# Mus musculus Interferon-induced, double-stranded RNA-activated protein kinase (Eif2ak2) [Q03963]

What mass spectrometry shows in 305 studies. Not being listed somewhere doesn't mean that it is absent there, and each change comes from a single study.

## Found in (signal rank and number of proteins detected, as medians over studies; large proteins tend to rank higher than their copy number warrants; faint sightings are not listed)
  Hepa 1-6 cells [rank 470 of 7800 (1 study)]
  E0771 cells [rank 1100 of 6000 (1 study)]
  cortical astrocytes [rank 1200 of 6500 (1 study)]
  cultured microglia [rank 1400 of 7000 (1 study)]
  N9 microglia [rank 1300 of 6300 (1 study)]
  RAW264.7 cells (Mus musculus with Streptococcus suis) [rank 920 of 2800 (1 study)]
  blood myeloid cells [rank 1400 of 6000 (1 study)]
  ML-1 cells [rank 1500 of 7000 (1 study)]
  bone marrow inflammatory monocytes [rank 1500 of 6700 (1 study)]
  pericytes [rank 1400 of 5000 (1 study)]
  J774A.1 cells [rank 1600 of 5900 (1 study)]
  colon epithelial cells [rank 1700 of 7300 (2 studies, 1600 to 1800)]
  liver sinusoidal endothelial cells [rank 1700 of 6500 (1 study)]
  spinal cord macrophages [rank 2000 of 8400 (1 study)]
  small intestine [rank 1600 of 5200 (1 study)]
  bone marrow-derived macrophages [rank 1700 of 5600 (10 studies, middle half 1600 to 1900)]
  colon [rank 2000 of 8200 (4 studies, 1500 to 5800)]
  bone marrow-derived dendritic cells (Mus musculus with Murine coronavirus) [rank 1100 of 2600 (1 study)]
  MutuDC cells [rank 1900 of 6400 (1 study)]
  reticulocytes [rank 1100 of 2000 (1 study)]
  Hoxb8-derived macrophages [rank 1700 of 5100 (2 studies, 1400 to 2000)]
  bEnd.3 cells [rank 1800 of 5300 (2 studies, 1500 to 2100)]
  skin fibroblasts [rank 1800 of 5400 (1 study)]
  mIMCD-3 cells [rank 1900 of 5100 (2 studies, 1700 to 2000)]
  BMA3.1A7 cells [rank 2000 of 5500 (1 study)]
  calvarial osteoblasts [rank 1800 of 4800 (1 study)]
  immortalized bone marrow-derived macrophages [rank 1800 of 4400 (5 studies, 1500 to 2400)]
  pancreatic cancer organoids [rank 2000 of 5100 (1 study)]
  B cells [rank 2100 of 6000 (3 studies, 2100 to 4100)]
  KP-1 cells [rank 1700 of 3600 (1 study)]
  RAW264.7 cells [rank 2000 of 5300 (3 studies, 1200 to 3100)]
  leukemia stem cells [rank 2200 of 6100 (2 studies, 1400 to 3000)]
  NSC-34 cells [rank 2300 of 6300 (1 study)]
  hepatocytes [rank 2400 of 7100 (2 studies, 1900 to 2900)]
  peritoneal macrophages [rank 2400 of 6800 (1 study)]
  embryonic fibroblasts [rank 2300 of 6400 (22 studies, middle half 2000 to 2900)]
  CT26 cells [rank 1300 of 2100 (1 study)]
  C2C12 myotubes [rank 2100 of 5400 (2 studies, 800 to 3500)]
  preosteoclasts [rank 2200 of 5600 (1 study)]
  BV-2 cells [rank 2300 of 6200 (3 studies, 1100 to 2600)]
  bone marrow-derived dendritic cells [rank 1500 of 2600 (1 study)]
  B16-F10 cells [rank 2600 of 7400 (1 study)]
  colon epithelium (Mus musculus with Citrobacter rodentium) [rank 2400 of 6300 (1 study)]
  glomeruli [rank 3100 of 9700 (1 study)]
  B16 cells [rank 2300 of 5600 (1 study)]
  cytotoxic T cells [rank 2500 of 6600 (5 studies, 1700 to 2900)]
  macrophages [rank 2300 of 5500 (2 studies, 1700 to 3000)]
  IMG microglial cells [rank 2800 of 7700 (2 studies, 2600 to 3000)]
  CD8+ T cells [rank 2600 of 6700 (12 studies, middle half 2200 to 3100)]
  lung tumor [rank 2400 of 5500 (1 study)]
  Pfa1 cells [rank 2000 of 4100 (1 study)]
  GT1-7 cells [rank 2000 of 3700 (1 study)]
  large intestine [rank 2700 of 7300 (1 study)]
  spleen [rank 2800 of 7500 (9 studies, middle half 2300 to 3300)]
  iKras PDAC cells [rank 2300 of 5100 (1 study)]
  blood progenitor cells [rank 2900 of 8300 (1 study)]
  immortalized macrophages [rank 1900 of 3400 (2 studies, 1100 to 2700)]
  preCFU-E bone marrow progenitors [rank 2200 of 4400 (1 study)]
  CLU177 cells [rank 2100 of 4100 (1 study)]
  activated splenocytes [rank 2300 of 5000 (1 study)]
  AML12 cells [rank 2500 of 5800 (2 studies, 2500 to 2600)]
  bone marrow [rank 2900 of 7600 (2 studies, 2700 to 3100)]
  gastric epithelial cells [rank 2200 of 4400 (1 study)]
  Hoxb8 progenitor cells [rank 2300 of 4800 (1 study)]
  tenocytes [rank 2700 of 6200 (1 study)]
  lung neutrophils [rank 2200 of 4200 (1 study)]
  lymph node T cells [rank 2900 of 7000 (1 study)]
  Ba/F3 cells [rank 2500 of 5300 (2 studies, 1600 to 3400)]
  AML cells [rank 2600 of 5600 (1 study)]
  3T3-L1 adipocytes [rank 1900 of 3000 (1 study)]
  pancreatic cancer cells [rank 2900 of 7100 (1 study)]
  small cell lung cancer cells [rank 2600 of 5700 (1 study)]
  mast cells [rank 2900 of 6600 (1 study)]
  dorsal root ganglion [rank 3300 of 8800 (2 studies, 3300 to 3400)]
  MEF cells [rank 2500 of 5100 (1 study)]
  fibroblasts [rank 2900 of 6400 (2 studies, 1600 to 4100)]
  intestine [rank 3100 of 7600 (3 studies, 1700 to 3800)]
  small intestine epithelium [rank 2500 of 4900 (1 study)]
  hematopoietic progenitor cells [rank 2900 of 6600 (1 study)]
  lymph node fibroblastic reticular cells [rank 1900 of 2800 (1 study)]
  liver endothelial cells [rank 2300 of 4100 (1 study)]
  glomerulus [rank 2800 of 6100 (3 studies, 2700 to 4200)]
  CD4+ T cells [rank 3000 of 7100 (7 studies, 2500 to 4100)]
  MH22a cells [rank 2900 of 6300 (1 study)]
  bone marrow monocytes [rank 2300 of 4100 (1 study)]
  podocytes [rank 3200 of 7400 (1 study)]
  T cells [rank 3100 of 6800 (2 studies, 2900 to 3200)]
  Paneth cells (Mus musculus with Salmonella enterica) [rank 2500 of 4600 (1 study)]
  LM3 cells [rank 2800 of 5800 (1 study)]
  Th2 cells [rank 3200 of 7200 (2 studies, 2700 to 3700)]
  Paneth cells [rank 2600 of 4600 (1 study)]
  KPK cells [rank 2300 of 3700 (1 study)]
  lung adenocarcinoma cells [rank 2800 of 5500 (1 study)]
  primary hepatocytes [rank 2700 of 4900 (2 studies, 2600 to 2800)]
  bone marrow neutrophils [rank 2500 of 4100 (2 studies, 2400 to 2600)]
  preMegE bone marrow progenitors [rank 2500 of 4200 (1 study)]
  LLC cells [rank 2900 of 5500 (1 study)]
  forebrain [rank 3400 of 7600 (1 study)]
  NIH-3T3 cells [rank 3000 of 5700 (5 studies, 1200 to 3300)]
  splenic red pulp macrophages [rank 3200 of 6400 (1 study)]
  fetal liver HSPCs [rank 2400 of 3800 (1 study)]
  peritoneal mast cells [rank 2700 of 4700 (1 study)]
  cancer-associated fibroblasts [rank 3000 of 5500 (1 study)]
  pancreatic islets [rank 3700 of 8400 (3 studies, 3500 to 4700)]
  lung fibroblasts [rank 3400 of 7100 (1 study)]
  microglia [rank 3200 of 6100 (8 studies, middle half 2900 to 3400)]
  intestinal epithelial cells [rank 3500 of 7300 (1 study)]
  C2C12 cells [rank 3200 of 6100 (2 studies)]
  pluripotent stem cells [rank 3400 of 7000 (1 study)]
  peritoneal exudate cells [rank 2800 of 4700 (1 study)]
  Th17 cells [rank 3200 of 6000 (1 study)]
  liver [rank 3100 of 5700 (42 studies, middle half 2600 to 3700)]
  glomerular endothelial cells [rank 2600 of 4000 (1 study)]
  ileum [rank 3300 of 6100 (1 study)]
  femur [rank 3300 of 6200 (1 study)]
  gonadal white adipocytes [rank 3700 of 7600 (1 study)]
  striatum [rank 3900 of 8300 (2 studies, 2200 to 5500)]
  sciatic nerve [rank 3500 of 6700 (2 studies, 3200 to 3800)]
  hepatoma cells [rank 4000 of 8600 (1 study)]
  distal colon [rank 3400 of 6000 (1 study)]
  pelvis [rank 3500 of 6100 (1 study)]
  lung [rank 3800 of 6800 (10 studies, middle half 3300 to 4500)]
  heart left ventricle [rank 3200 of 5000 (1 study)]
  proximal colon [rank 3600 of 5900 (1 study)]
  stomach [rank 4100 of 7700 (2 studies, 3300 to 4900)]
  γδT17 cells [rank 3700 of 6100 (1 study)]
  spinal cord stem cell cultures [rank 3300 of 4900 (1 study)]
  brain endothelial cells [rank 3500 of 5500 (3 studies, 1700 to 3700)]
  cortical neurons (Mus musculus with West Nile virus) [rank 3300 of 4800 (1 study)]
  embryonic stem cells [rank 3700 of 6200 (12 studies, middle half 3200 to 4400)]
  forearm bone [rank 3800 of 6400 (1 study)]
  activated B cells [rank 4200 of 7800 (2 studies, 4100 to 4300)]
  spinal cord [rank 4000 of 6900 (1 study)]
  Neuro-2a cells [rank 4100 of 7200 (2 studies, 3800 to 4400)]
  kidney glomerulus [rank 4600 of 8800 (1 study)]
  thymus [rank 4400 of 7900 (2 studies, 3700 to 5000)]
  spinal cord neural stem cells [rank 3700 of 5400 (1 study)]
  visceral adipose tissue [rank 4700 of 8700 (1 study)]
  subcutaneous white adipose tissue [rank 4300 of 7100 (2 studies)]
  cortical neurons [rank 3800 of 5400 (1 study)]
  pancreas [rank 4500 of 7400 (2 studies, 4300 to 4600)]
  subcutaneous adipose tissue [rank 4800 of 8700 (1 study)]
  hippocampus [rank 4600 of 7800 (2 studies, 4300 to 5000)]
  epididymal white adipose tissue [rank 4100 of 6200 (3 studies, 2500 to 4300)]
  posterior presomitic mesoderm [rank 4700 of 7800 (1 study)]
  brown adipose tissue [rank 4400 of 7000 (2 studies, 3700 to 5100)]
  kidney [rank 4600 of 7400 (7 studies, 2400 to 5000)]
  CGR8 cells [rank 4100 of 6000 (1 study)]
  thoracic aorta [rank 4800 of 7900 (1 study)]
  gonadal adipose tissue [rank 4300 of 6400 (1 study)]
  heart [rank 4600 of 6800 (2 studies, 4400 to 4900)]
  embryo head [rank 4900 of 7400 (1 study)]
  brain [rank 5700 of 9400 (3 studies, 5400 to 6600)]
  anterior presomitic mesoderm [rank 5300 of 7800 (1 study)]
  somites [rank 5400 of 7800 (1 study)]

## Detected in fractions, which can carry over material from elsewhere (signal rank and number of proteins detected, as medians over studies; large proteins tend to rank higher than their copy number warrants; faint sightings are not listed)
  J774 macrophages, light membranes [rank 390 of 3100 (1 study)]
  liver, nuclear extract [rank 820 of 6500 (1 study)]
  lung, nuclear extract [rank 1100 of 7400 (1 study)]
  bone marrow, cytoplasm [rank 1300 of 8000 (1 study)]
  kidney, nuclear extract [rank 1700 of 7200 (1 study)]
  striatum, synaptosomes [rank 2100 of 7800 (1 study)]
  brain microvessels, microvascular fragments [rank 2600 of 9100 (1 study)]

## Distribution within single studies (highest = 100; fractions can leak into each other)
  cultured microglia 100, BV-2 cells 38, microglia 14
  liver 100, kidney 68, brain 41
  small intestine 100, spleen 63, large intestine 63, bone marrow 57, down to brain 14

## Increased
  primary B cells from mouse lymph nodes, activated in culture | LPS + IL-4 stimulation vs naive | 9.9x (n=3)
  CD19+ B cells sorted from lymph nodes of adult C57BL/6 mice | LPS and IL-4 (24 h) vs naive | 4.2x (n=3)
  B cells purified from lymph nodes of adult C57BL/6 mice | anti-CD40 + IL-4 (40 h) vs naive | 2.3x (n=3)
  B cells purified from lymph nodes of adult C57BL/6 mice | anti-IgM + anti-CD40 (40 h) vs naive | 1.9x (n=3)
  B cells purified from lymph nodes of adult C57BL/6 mice | anti-IgM + anti-CD40 + IL-4 (40 h) vs naive | 1.7x (n=3)
  B cells purified from lymph nodes of adult C57BL/6 mice | anti-IgM + IL-4 (40 h) vs naive | 1.6x (n=3)
  membrane fraction of bone marrow cells from INR leukemic mice co-cultured with bone marrow endothelial cells | Compound 27 Elovl1 inhibitor (7 days) vs vehicle | 1.6x (n=3)
  bone marrow-derived macrophages from mice | LPS (24 h) vs untreated, wild type | 2.3x (n=3)
  bone marrow-derived macrophages from mice | LPS (48 h) vs untreated, wild type | 2.3x (n=3)
  bone marrow-derived macrophages of C57BL/6 mice differentiated in culture with CSF1 | LPS vs untreated | 1.7x (n=3)
  bone marrow-derived macrophages differentiated in vitro with M-CSF from C57BL/6J mice | LPS (10 ng/ml, 24 h) vs untreated | 1.7x (n=4)
  mouse embryonic fibroblasts and early iPSC colonies during reprogramming with Yamanaka factors | CYLD-deficient vs wild-type, day 3 of reprogramming | 1.8x (n=3)
  immortalized mouse embryonic fibroblasts | Clpp knockout vs control, both with non-targeting siRNA | 1.6x (n=3)
  immortalized adult-derived mouse microglial (IMG) cells | LPS (24 h) vs untreated, in wild type cells | 2.4x (n=3)
  immortalized adult-derived mouse microglial (IMG) cells | LPS (24 h) vs untreated, in Kdm5b knockout cells | 2.1x (n=3)
  immortalized bone-marrow-derived macrophages from mice | extracellular Kdo2-lipid A (1 ng/mL, 24 h) vs untreated | 1.6x (n=3)
  immortalized bone-marrow-derived macrophages from mice | Pam3CSK4 priming then transfected Kdo2-lipid A vs untreated | 1.8x (n=3)
  immortalized mouse macrophages with CRISPR MARCKS knockout | LPS (24 h) vs untreated, in MARCKS knockout cells | 1.9x (n=3)
  kidney of male mice | ischemia-reperfusion injury vs sham, both on methionine-deprived diet | 1.6x (n=3)
  Lin-negative leukemia stem cells sorted from spleens of leukemic mice | Slc6a6 (TauT) knockout vs wild type | 1.6x (n=5)
  mitochondria isolated from liver of adult C3H/HeJ mice | DEN-induced tumor vs saline-treated liver | 2.4x (n=8)
  mitochondria isolated from liver of adult C3H/HeJ mice | DEN-induced tumor vs nontumor tissue of DEN-treated mice | 2.3x (n=9)
  liver of mice | HPRT1 DsiRNA lipid nanoparticles vs no lipid nanoparticles, wild type | 4.8x (n=3)
  liver of mice | HPRT1 DsiRNA lipid nanoparticles vs no lipid nanoparticles, LDLR knockout | 3.4x (n=3)
  ultrapure mitochondria isolated from liver of adult male C57BL/6N mice on a high-fat diet | IMT vs vehicle, both on a high-fat diet | 2.9x (n=3)
  livers of adult female mice after 24 h fasting | hepatocyte Tsc1 knockout with RagA GTP vs wild type | 1.6x (n=4)
  cytoplasmic fraction of livers from 3-month-old C57BL/6 mice | hepatocyte-specific Atg7 knockout vs control | 1.7x
  mouse macrophages in culture | Neisseria OMVs (50 µg/mL, 24 h) vs PBS | 2.8x (n=3)
  macrophages differentiated in culture from mouse Hoxb8 progenitors with M-CSF | LPS (100 ng/ml, 24 h) vs untrained | 2.9x (n=4)
  macrophages differentiated in culture from mouse Hoxb8 progenitors with M-CSF | poly(I:C) (10 µg/ml, 24 h) vs untrained | 3.2x (n=4)
  MutuDC dendritic cell line from mouse | CpG vs mock | 1.8x (n=3)
  primary hepatocytes isolated from liver of adult male C57BL/6NTac mice and 2D-cultured vs liver of adult male C57BL/6NTac mice | 24 h 2D culture of primary hepatocytes vs whole liver | quantified only in Cultured 24 h (n=8)
  mouse RAW264.7 macrophage cell line | IFN-γ and LPS (24 h) vs untreated | 2.3x (n=3, technical repeats)
  phagosomes isolated from RAW264.7 mouse macrophages | IFN-γ activation vs resting | 2x (n=3)
  RAW264.7-Dox-Cas9 mouse macrophage cells with Cas9 induced by doxycycline | LPS vs untreated, in ROSA control knockout cells | 2.1x (n=3)
  sorted blood reticulocytes of mice | Ube2h conditional knockout vs wild type | 1.9x (n=3)
  sorted blood reticulocytes of mice | Ube2h conditional knockout (Vav1-Cre) vs wild type | 1.5x (n=3)
  retina of mice | Ddx41 KI/KI knock-in vs wild type | 1.9x (n=3)

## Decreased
  mouse C3H10T1/2 cells | Acly shRNA knockdown vs control | 2.6x (n=3)
  decellularized extracellular matrix of colon from mice | DSS colitis day 80 vs healthy | 3x (n=5)
  cultured mouse cells with mutant ZNG1 vs cultured mouse cells with wild-type ZNG1 | ZNG1 mutant vs wild type, both with Beng50 | 1.6x (n=4)
  mouse embryonic stem cells (E14TG2a) differentiated towards epiblast-like cells | 48 h of epiblast-like cell induction vs untreated | 2.3x (n=4)
  mouse embryonic stem cells (E14TG2a) differentiated towards epiblast-like cells | 72 h of epiblast-like cell induction vs untreated | 3.5x (n=4)
  mouse embryonic stem cell-derived gastruloids | 72 h vs 0 h | 1.6x (n=3)
  mouse HL-1 cardiomyocyte cells | hypoxia (10% O2) 48 h vs normoxia | 1.7x (n=3)
  liver of mice | liver-specific Lonp1 knockout vs wild type | 1.8x (n=3)
  splenic B cells from adult C57BL/6J mice | fluvastatin pre-treatment vs none, both LPS + IL-4 in normal medium | 1.5x (n=4)
  splenic B cells from adult C57BL/6J mice | fluvastatin pre-treatment vs none, both LPS + IL-4 in cholesterol-free medium | 2.4x (n=4)

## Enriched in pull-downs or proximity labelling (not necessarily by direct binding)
  co-immunoprecipitations from mouse N2A cells expressing HA-tagged human SFPQ variants or empty vector | wild-type SFPQ pull-down vs empty vector | 7.2x (n=4)
  co-immunoprecipitations from mouse N2A cells expressing HA-tagged human SFPQ variants or empty vector | altSFPQ pull-down vs empty vector | 6.6x (n=4)
  co-immunoprecipitations from mouse N2A cells expressing HA-tagged human SFPQ variants or empty vector | NLS-truncated SFPQ pull-down vs empty vector | 7.7x (n=4)
  co-immunoprecipitations from mouse N2A cells expressing HA-tagged human SFPQ variants or empty vector | wild-type SFPQ pull-down vs empty vector, both under oxidative stress | 5x (n=4); this study has 2 more such comparisons
  nucleic acid affinity pull-downs from lysates of mouse RAW 264.7 macrophages | poly(A:U) vs poly(U) | 12000x (n=4)

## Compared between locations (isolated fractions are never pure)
  Mus musculus | dorsal spinal cord vs dorsal root ganglia | 1.5x lower (n=6)
  Mus musculus | kidney vs brain | 1.6x higher (n=2)
  Mus musculus nuclear extract | kidney vs liver, ZT4 | 2.7x lower (n=3)
  Mus musculus nuclear extract | kidney vs liver, ZT7 | 2.4x lower (n=3)
  Mus musculus nuclear extract | kidney vs liver, ZT10 | 2.1x lower (n=3)
  Mus musculus | liver vs brain | 2.4x higher (n=2)
  Mus musculus nuclear extract | lung vs liver, ZT10 | 1.6x lower (n=3)

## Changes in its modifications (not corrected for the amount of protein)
  S110 phosphorylation (Q03963): 3T3-L1 adipocytes differentiated in culture from fibroblasts | BCNU and auranofin (2 h) vs untreated, both without insulin | 2.1x higher (n=4)
  S110 phosphorylation (Q03963): mouse Ba/F3 pro-B cells expressing JAK2 | JAK2 V617F vs wild-type JAK2, both untreated | quantified only in V617F untreated (n=4)
  S110 phosphorylation (Q03963): mouse Ba/F3 pro-B cells expressing JAK2 | EPO vs untreated, wild-type JAK2 | quantified only in WT EPO (n=4)
  S163 phosphorylation (Q03963): ULK1/ULK2 double knockout mouse embryonic fibroblasts | HBSS starvation (1 h) vs fed DMEM, in ULK1-re-expressing cells | 1.7x higher (n=5)
  S163 phosphorylation (Q03963): liver of mice undergoing partial hepatectomy | 48 h after partial hepatectomy vs before (0 h) | 19x higher (n=2)
  S223 phosphorylation (Q03963): mouse 3T3-L1 adipocytes differentiated in culture | chronic insulin vs untreated, both insulin-stimulated | 3x higher (n=4)
  S223 phosphorylation (Q03963): mouse Ba/F3 pro-B cells expressing JAK2 | ruxolitinib and EPO vs EPO alone, wild-type JAK2 | 1.5x lower (n=4)
  S30 phosphorylation (Q03963): mouse 3T3-L1 adipocytes differentiated in culture | dexamethasone vs untreated, both insulin-stimulated | 3.1x lower (n=4)
  S32 phosphorylation (Q03963): mouse 3T3-L1 adipocytes differentiated in culture | chronic insulin vs untreated, both insulin-stimulated | 1.8x higher (n=4)
  S32 phosphorylation (Q03963): mouse 3T3-L1 adipocytes differentiated in culture | dexamethasone vs untreated, both insulin-stimulated | 1.8x lower (n=4)
  S32 phosphorylation (Q03963): mouse 3T3-L1 adipocytes differentiated in culture | TNF vs untreated, both insulin-stimulated | 2x higher (n=4)
  S32 phosphorylation (Q03963): mouse 3T3-L1 adipocytes differentiated in culture | TNF vs untreated, both unstimulated | 2.2x higher (n=4)